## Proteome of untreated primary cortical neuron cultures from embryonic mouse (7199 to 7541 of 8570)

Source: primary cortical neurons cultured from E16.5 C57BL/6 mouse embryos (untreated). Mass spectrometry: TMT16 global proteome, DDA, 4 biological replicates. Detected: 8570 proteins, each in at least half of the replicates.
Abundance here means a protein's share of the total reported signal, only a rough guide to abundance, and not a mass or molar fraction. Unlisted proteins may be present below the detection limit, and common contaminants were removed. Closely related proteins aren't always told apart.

Rank	Gene	Amount (ppm)
7199	Rlf	11
7200	Faim	11
7201	Ube2e2	11
7202	Aff3	11
7203	Ppp1r3d	11
7204	Fam219b	11
7205	Mau2	11
7206	Furin	11
7207	Macf1	11
7208	Atp9b	11
7209	Coq5	11
7210	Tpst1	11
7211	Mob3a	11
7212	Cd63	11
7213	Supt3	11
7214	Rfc1	11
7215	Spred1	11
7216	Tspyl1	11
7217	Rab11b	11
7218	Insyn1	11
7219	Map4k2	11
7220	Uvssa	11
7221	Klhl11	11
7222	Hat1	11
7223	Ddit3	11
7224	Sephs2	11
7225	Lin9	11
7226	Csl	11
7227	Ampd3	11
7228	Nol10	11
7229	Btbd10	11
7230	Ogfod3	11
7231	Prune2	10
7232	Tbc1d20	10
7233	TCAIM	10
7234	Cntnap5b/Cntnap5a/Cntnap5c	10
7235	Card19	10
7236	Entrep2	10
7237	Pigu	10
7238	Pcdha6	10
7239	Rasgef1c	10
7240	Hmces	10
7241	Ptp4a3	10
7242	Fsip2	10
7243	Ireb2	10
7244	Snapc2	10
7245	Znf24	10
7246	Zcchc12	10
7247	Igbp1b	10
7248	Dnajc4	10
7249	Rfc2	10
7250	Fam241b	10
7251	Ube2q2	10
7252	Macir	10
7253	Rab3d	10
7254	Rilpl2	10
7255	Fgd3	10
7256	Cds1	10
7257	Ube2g1	10
7258	Rbm7	10
7259	Dnajc27	10
7260	Rundc1	10
7261	Tyw5	10
7262	Ccdc85b	10
7263	Dnmbp	10
7264	Gng12	10
7265	Afap1l2	10
7266	Txnrd3	10
7267	Bicra	10
7268	Rgmb	10
7269	Dalrd3	10
7270	Arl2bp	10
7271	Nxt2	10
7272	Slc49a4	10
7273	Mllt1	10
7274	Stk40	10
7275	Paqr4	10
7276	Thbs4	10
7277	Gcsh	10
7278	Med11	10
7279	Cox20	10
7280	Ptbp3	10
7281	Ap4m1	10
7282	Prps2	10
7283	Ptdss1	10
7284	Atad5	10
7285	Dipk2a	10
7286	Dxo	10
7287	Scamp4	10
7288	Sst	10
7289	Kat5	10
7290	Ptgs2	10
7291	Vamp3	10
7292	Slc25a15	10
7293	Grik5	9.9
7294	Ankrd52	9.9
7295	Twnk	9.9
7296	Mtmr14	9.9
7297	Slc25a36	9.9
7298	Lrig2	9.9
7299	Zfta	9.9
7300	Podxl	9.9
7301	Otud5	9.9
7302	Ptpn14	9.9
7303	D030056L22Rik	9.9
7304	Aar2	9.8
7305	Gprin2	9.8
7306	Tfpt	9.8
7307	Fah	9.8
7308	Senp6	9.8
7309	Fbxw9	9.8
7310	Ubiad1	9.8
7311	Rpl39	9.8
7312	Rabac1	9.7
7313	Mzt2	9.7
7314	Trerf1	9.7
7315	Ssr3	9.7
7316	Vcf1	9.7
7317	Dhx35	9.7
7318	Odf2	9.7
7319	Smyd2	9.7
7320	Crtc3	9.7
7321	Gzf1	9.7
7322	Ltv1	9.7
7323	Sema3f	9.7
7324	Xiap	9.6
7325	Masp1	9.6
7326	Glrb	9.6
7327	Samd10	9.6
7328	Gcfc2	9.6
7329	Fgfr1	9.6
7330	Slc2a6	9.6
7331	Foxj2	9.6
7332	Klhl25	9.6
7333	Cinp	9.6
7334	Bnip3	9.6
7335	Q8VE95	9.6
7336	Ston2	9.6
7337	Nsmce4a	9.6
7338	Ppp3cc	9.6
7339	Trappc1	9.5
7340	Rps6ka6	9.5
7341	Hexd	9.5
7342	Znf579	9.5
7343	Pla2g12a	9.5
7344	Tmem178a	9.5
7345	Slco5a1	9.5
7346	Ehhadh	9.5
7347	Pdgfb	9.5
7348	Sec61b	9.5
7349	Casp8ap2	9.5
7350	Polr1g	9.5
7351	Chic2	9.5
7352	Ndufb2	9.5
7353	Atp6v0a2	9.5
7354	Dap	9.5
7355	Ppp1r16a	9.5
7356	Far2	9.5
7357	Hspbap1	9.5
7358	Mettl2	9.4
7359	Wdr73	9.4
7360	Ggnbp2	9.4
7361	Slc45a4	9.4
7362	Slc35a5	9.4
7363	Rpia	9.4
7364	Myo9b	9.4
7365	Ndufaf8	9.4
7366	Bmal1	9.4
7367	Kiaa1328	9.4
7368	Mcur1	9.4
7369	Sgcb	9.4
7370	Mpnd	9.4
7371	Sp3	9.4
7372	Lamtor1	9.4
7373	Synm	9.3
7374	Flcn	9.3
7375	Coq4	9.3
7376	Tti1	9.3
7377	Tfb1m	9.3
7378	Hs6st3	9.3
7379	Rrp8	9.3
7380	Slc44a1	9.3
7381	Strada	9.2
7382	Mrs2	9.2
7383	Tmem186	9.2
7384	Irak1	9.2
7385	Tank	9.2
7386	Dlc1	9.2
7387	Cfap97	9.2
7388	Csgalnact1	9.2
7389	Smim7	9.1
7390	Eogt	9.1
7391	Pard6b	9.1
7392	Amotl2	9.1
7393	Cep250	9.1
7394	Adnp2	9.1
7395	Atpsckmt	9.1
7396	Smim26	9.1
7397	Tpk1	9.1
7398	Lrrc3	9.1
7399	Tspan5	9.1
7400	Slc35a4	9.1
7401	Pml	9.1
7402	Utp6	9
7403	Naa16	9
7404	Clock	9
7405	Ldb2	9
7406	Rhobtb2	9
7407	Sil1	9
7408	Phf1	9
7409	2410002F23Rik	9
7410	Isoc2b	9
7411	Pdzd4	9
7412	Rcan3	9
7413	Pcdh20	9
7414	Ppp2r2b	9
7415	Pik3ip1	8.9
7416	Egr4	8.9
7417	Slc29a4	8.9
7418	Eln	8.9
7419	Pcdhb20	8.9
7420	Selenok	8.9
7421	Tspan13	8.9
7422	Wdr77	8.9
7423	Ap5m1	8.9
7424	Rnf141	8.9
7425	Pigb	8.9
7426	Il6st	8.9
7427	Mylk	8.9
7428	Alg3	8.9
7429	Trmt11	8.9
7430	Uqcc3	8.9
7431	Fbxw4	8.9
7432	Zfp947	8.8
7433	Smim39	8.8
7434	Ormdl3	8.8
7435	Npy1r	8.8
7436	Tstd3	8.8
7437	Ccser1	8.7
7438	Znf263	8.7
7439	Prdm10	8.7
7440	Entr1	8.7
7441	Tmem266	8.7
7442	Rnaseh2a	8.7
7443	AI854703	8.7
7444	Supt4h1b/Supt4h1a	8.7
7445	Rbms2	8.7
7446	Ndor1	8.7
7447	Klhl22	8.7
7448	Trappc2l	8.7
7449	Boc	8.7
7450	Neu1	8.7
7451	Mid1	8.6
7452	H2-D1/H2-L	8.6
7453	Mlx	8.6
7454	Fam89b	8.6
7455	Bhlhe22	8.6
7456	Tmem41b	8.6
7457	Stard3	8.6
7458	Fam53c	8.6
7459	Cip2a	8.6
7460	Lrtm2	8.6
7461	Anxa11	8.6
7462	Nrm	8.6
7463	Plekhh3	8.6
7464	Polr2d	8.6
7465	Immp1l	8.5
7466	Psmd10	8.5
7467	Dapk3	8.5
7468	Znf618	8.5
7469	Entpd4	8.5
7470	Spg11	8.5
7471	Pla2g4e	8.5
7472	Zbtb14	8.5
7473	Dvl3	8.5
7474	Mtnd4	8.5
7475	Anapc10	8.5
7476	Epha7	8.5
7477	Wdr35	8.5
7478	Pacrgl	8.5
7479	Lgalsl	8.5
7480	Med9	8.5
7481	Cacul1	8.5
7482	Gxylt1	8.4
7483	Lrrtm3	8.4
7484	Papolg	8.4
7485	Cox14	8.4
7486	Wnt7a	8.4
7487	Hk2	8.4
7488	Ppic	8.4
7489	Gpr155	8.4
7490	Bltp2	8.4
7491	Crh	8.4
7492	Noc4l	8.4
7493	Grid2	8.4
7494	Med7	8.4
7495	Farp2	8.4
7496	Appbp2	8.4
7497	Tmppe	8.4
7498	Plekha3	8.4
7499	Edem2	8.4
7500	Rnf187	8.4
7501	Map6d1	8.4
7502	Enc1	8.4
7503	Psmb10	8.4
7504	Fbxo45	8.4
7505	Smpdl3b	8.4
7506	Efna3	8.3
7507	Zfyve28	8.3
7508	Dmac1	8.3
7509	Acd	8.3
7510	Slc25a13	8.3
7511	Coa5	8.3
7512	Mon1a	8.3
7513	Mettl1	8.3
7514	Yipf1	8.3
7515	Bcorl1	8.3
7516	Larp1b	8.3
7517	Kdm2b	8.3
7518	Hgsnat	8.3
7519	Lpin1	8.3
7520	Foxp4	8.3
7521	Hepacam	8.3
7522	Usp45	8.3
7523	Fiz1	8.3
7524	Zfhx3	8.3
7525	Ubxn2a	8.3
7526	Jarid2	8.3
7527	Lipt2	8.2
7528	Cdc42se2	8.2
7529	Smad5	8.2
7530	Nat8l	8.2
7531	Naa40	8.2
7532	Scnm1	8.2
7533	Alkbh3	8.2
7534	Ergic2	8.2
7535	Dcun1d2	8.2
7536	Ccn2	8.2
7537	Nr3c1	8.2
7538	Mef2a	8.1
7539	Lmo4	8.1
7540	Pxmp4	8.1
7541	Tyw1	8.1